Mus musculus E3 ubiquitin-protein ligase RNF13 (Rnf13) [O54965]

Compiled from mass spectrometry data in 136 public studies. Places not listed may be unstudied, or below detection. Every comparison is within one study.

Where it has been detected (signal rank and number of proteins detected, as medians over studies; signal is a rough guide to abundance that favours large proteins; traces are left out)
  mast cells [#580 of 6600 (1 study)]
  bone marrow-derived macrophages (Mus musculus with Mycobacterium avium) [#540 of 2100 (1 study)]
  Hoxb8-derived neutrophils [#760 of 3900 (1 study)]
  macrophages [#1200 of 5500 (2 studies, 730 to 1700)]
  pancreatic cancer cells [#1400 of 7100 (1 study)]
  urine [#850 of 2000 (1 study)]
  bone marrow-derived macrophages [#1300 of 4300 (10 studies, middle half 800 to 2500)]
  Hoxb8-derived macrophages [#1400 of 5100 (2 studies, 550 to 2200)]
  bEnd.3 cells [#1500 of 5600 (1 study)]
  podocytes [#1900 of 7400 (1 study)]
  3T3-L1 adipocytes [#1300 of 3000 (1 study)]
  peritoneal mast cells [#1700 of 4700 (1 study)]
  pulmonary artery smooth muscle cells [#1200 of 2200 (1 study)]
  splenic red pulp macrophages [#2000 of 6400 (1 study)]
  γδT17 cells [#2100 of 6100 (1 study)]
  GT1-7 cells [#1700 of 3700 (1 study)]
  peritoneal macrophages [#2400 of 6800 (1 study)]
  hematopoietic progenitor cells [#2400 of 6600 (1 study)]
  Hepa 1-6 cells [#2700 of 7800 (1 study)]
  immortalized bone marrow-derived macrophages [#2100 of 4300 (4 studies, 730 to 3800)]
  J774A.1 cells [#2500 of 5900 (1 study)]
  hepatocytes [#2400 of 5300 (2 studies, 2000 to 2700)]
  C2C12 cells [#2900 of 7200 (1 study)]
  reprogrammed hepatocytes [#2100 of 3800 (1 study)]
  blood basophils [#2100 of 3700 (1 study)]
  synovial fluid cells [#2000 of 3100 (1 study)]
  hepatoma cells [#3400 of 8600 (1 study)]
  bone marrow inflammatory monocytes [#3000 of 6700 (1 study)]
  RAW264.7 cells [#2500 of 4500 (2 studies, 970 to 4100)]
  cortical cultures (Mus musculus with Human alphaherpesvirus 1) [#2500 of 4100 (1 study)]
  intestine [#3400 of 7800 (2 studies, 2500 to 4400)]
  cancer-associated fibroblasts [#2900 of 5500 (1 study)]
  NIH-3T3 cells [#3000 of 5800 (2 studies, 2800 to 3300)]
  gonadal white adipocytes [#3500 of 7600 (1 study)]
  glomerulus [#3200 of 6300 (1 study)]
  brain endothelial cells [#3400 of 7200 (1 study)]
  cultured microglia [#3400 of 7000 (1 study)]
  intestinal crypts [#2600 of 4100 (1 study)]
  hippocampal neurons [#3600 of 8000 (1 study)]
  preosteoclasts [#3000 of 5600 (1 study)]
  lung neutrophils [#2700 of 4200 (1 study)]
  cultured hippocampal neurons [#2800 of 4400 (1 study)]
  liver [#3300 of 5900 (17 studies, middle half 2800 to 3900)]
  cortex [#3600 of 6700 (1 study)]
  anterior presomitic mesoderm [#3900 of 7800 (1 study)]
  CD8+ T cells [#3700 of 7100 (4 studies, 2600 to 4700)]
  cortical cultures [#2900 of 4200 (1 study)]
  posterior presomitic mesoderm [#4000 of 7800 (1 study)]
  Hoxb8 progenitor cells [#3100 of 4800 (1 study)]
  N9 microglia [#3600 of 6300 (1 study)]
  kidney [#3800 of 6700 (3 studies, 1900 to 4500)]
  cortical neurons [#4000 of 7300 (2 studies, 2500 to 5400)]
  NSC-34 cells [#3700 of 6300 (1 study)]
  microglia [#3900 of 7000 (3 studies, 1400 to 6000)]
  spinal cord stem cell cultures [#4100 of 7700 (1 study)]
  liver sinusoidal endothelial cells [#3800 of 6500 (1 study)]
  hippocampus [#3900 of 6700 (6 studies, 2800 to 5300)]
  pancreatic islets [#4400 of 8500 (2 studies, 3900 to 4800)]
  somites [#4200 of 7800 (1 study)]
  cortical astrocytes [#4000 of 6500 (1 study)]
  embryonic fibroblasts [#4100 of 6800 (12 studies, middle half 2600 to 4400)]
  jejunum [#4300 of 7600 (2 studies, 2300 to 6300)]
  cytotoxic T cells [#4000 of 6400 (2 studies, 3700 to 4200)]
  dorsal root ganglion [#4700 of 8800 (2 studies, 4200 to 5100)]
  colon epithelium (Mus musculus with Citrobacter rodentium) [#4100 of 6300 (1 study)]
  spleen [#4700 of 8100 (3 studies, 1100 to 4800)]
  IMG microglial cells [#4600 of 7700 (2 studies, 4600 to 4700)]
  brain [#4700 of 7500 (5 studies, 4300 to 6400)]
  kidney tubules [#4500 of 6600 (1 study)]
  primary neurons [#5500 of 9200 (1 study)]
  spinal cord [#4800 of 6900 (1 study)]
  ML-1 cells [#4800 of 7000 (1 study)]
  stomach [#5200 of 7700 (1 study)]
  BV-2 cells [#5600 of 8100 (1 study)]

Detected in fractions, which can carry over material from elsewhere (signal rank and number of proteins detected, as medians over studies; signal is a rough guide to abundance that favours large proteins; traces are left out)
  GT1-7 cells, light organelle pellet [#320 of 3500 (1 study)]
  gonadal white adipocytes, culture medium [#560 of 6900 (1 study)]
  GT1-7 cells, mitochondria [#430 of 3400 (1 study)]
  bone marrow-derived macrophages, phagosomes [#550 of 2100 (1 study)]
  iKras PDAC cells, RNA-bound proteins (OOPS interface) [#600 of 2200 (1 study)]
  cancer-associated fibroblasts, culture medium [#870 of 3400 (1 study)]
  brain, extracellular vesicles [#940 of 3700 (1 study)]

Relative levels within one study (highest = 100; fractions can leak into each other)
  fractions of 4T1 cells: motile vesicles 100, 2800 g pellet 20, small extracellular vesicles 19, blebbisomes 13, down to large extracellular vesicles 8

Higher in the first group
  Lactobacillus reuteri lysate vs untreated, day 8 of differentiation, in 3T3-L1 adipocytes differentiated in culture: 1.9x (n=4)
  trametinib plus nintedanib (7 days) vs untreated, in secreted proteins in concentrated culture supernatant of mouse 9091 pancreatic cancer cells: 2.5x (n=3)
  anti-CD40 + IL-4 (40 h) vs naive, in B cells purified from lymph nodes of adult C57BL/6 mice: 2.1x (n=3)
  anti-IgM + anti-CD40 + IL-4 (40 h) vs naive, in B cells purified from lymph nodes of adult C57BL/6 mice: 1.6x (n=3)
  anti-IgM + IL-4 (40 h) vs naive, in B cells purified from lymph nodes of adult C57BL/6 mice: 1.8x (n=3)
  Compound 27 Elovl1 inhibitor (5 days) vs vehicle, in cytoplasmic fraction of bone marrow cells from INR leukemic mice co-cultured with bone marrow endothelial cells: 1.6x (n=3)
  CYLD-deficient vs wild-type, day 3 of reprogramming, in mouse embryonic fibroblasts and early iPSC colonies during reprogramming with Yamanaka factors: 1.7x (n=3)
  Lrrc58 siRNA B vs scramble siRNA, in primary hepatocytes isolated from mouse liver, cultured: 1.4x (n=5)
  day 4 neutrophils vs day 0 progenitors, control cells, in neutrophils differentiated from mouse Hoxb8 cells for 4 days vs mouse Hoxb8 cell-derived progenitors, before differentiation: 9.2x (n=3)
  day 21 vs day 7 of osteogenic differentiation, in matrix vesicles isolated from extracellular matrix of MC3T3-E1 mouse osteoblast cultures: 2.2x (n=3)
  bafilomycin A1 vs mock, in MutuDC dendritic cell line from mouse: 1.9x (n=3)
  Pkp2 conditional knockout vs control, in right ventricle of mice: 1.3x (n=5)

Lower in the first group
  Myc knockout vs control, in splenic follicular B cells from mice, sorted and activated in culture with anti-IgM and IL-4 for 24 h: 1.7x (n=3)
  LPS (10 ng/ml, 24 h) vs untreated, in bone marrow-derived macrophages differentiated in vitro with M-CSF from C57BL/6J mice: 1.6x (n=4)
  Usp30 knockout vs wild type, IL-2 maintained, in in vitro activated cytotoxic T lymphocytes from mouse, maintained in IL-2: 1.8x (n=4)
  Usp30 knockout vs wild type, both restimulated with anti-CD3 for 4.5 h plus cycloheximide, in in vitro activated cytotoxic T lymphocytes from mouse, maintained in IL-2: 1.6x (n=4)
  Kdm5b knockout pool vs wild type, both with 50 mM ethanol for 24 h, in immortalized adult-derived mouse microglial (IMG) cells: 1.7x (n=3)
  Neisseria OMVs (50 µg/mL, 24 h) vs PBS, in mouse macrophages in culture: 1.6x (n=3)
  monocytic MDSC vs TAM, in purified monocytic myeloid-derived suppressor cells differentiated ex vivo from bone marrow of C57BL/6 mice vs ex vivo differentiated bone marrow-derived myeloid cells of C57BL/6 mice cultured in B16F0-MCSF conditioned medium: 32x (n=3)
  24 h 2D culture of primary hepatocytes vs whole liver, in primary hepatocytes isolated from liver of adult male C57BL/6NTac mice and 2D-cultured vs liver of adult male C57BL/6NTac mice: 1.7x (n=8)
  cligosiban vs vehicle gel, both with imiquimod, in back skin of adult mice: 1.6x (n=6)

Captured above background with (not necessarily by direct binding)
  LysoTag lysosome IP vs mock IP, wild-type VPS35, in anti-HA pull-downs from immortalized mouse embryonic fibroblasts: 24x (n=6)
  LysoTag lysosome IP vs mock IP, VPS35 D620N, in anti-HA pull-downs from immortalized mouse embryonic fibroblasts: 38x (n=6)
  LysoTag lysosome IP vs mock IP, in anti-HA pull-downs from homozygous VPS35 D620N knock-in mouse embryonic fibroblasts: 12x (n=6)
  TMEM192-3xHA Lyso-IP vs TMEM192-2xFlag control IP, in lysosomal immunoprecipitates from doxycycline-inducible Cas9 mouse embryonic fibroblasts expressing TMEM192 tags: 3.5x (n=4)
  LysoTag (L+) lysosome IP vs control (L-) IP, in lysosome immunoprecipitates from liver of adult mice: 33x (n=3)
  TMEM192-3xHA anti-HA LysoIP vs untagged background, cells without human APOE, in anti-HA lysosome immunoprecipitates from mouse Neuro-2a neuroblastoma cells: 11x (n=3)

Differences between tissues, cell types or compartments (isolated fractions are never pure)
  MoVes vs small EVs, in extracellular vesicles from mouse 4T1 breast cancer cells: 5.9x higher (n=3)
  MoVes vs large EVs, in extracellular vesicles from mouse 4T1 breast cancer cells: 11x higher (n=3)
  cTECs vs mTECs, in Mus musculus: 1.3x higher (n=3)
  sorted mast cells vs total peritoneal exudate cells, in Mus musculus: 6.5x higher (n=6)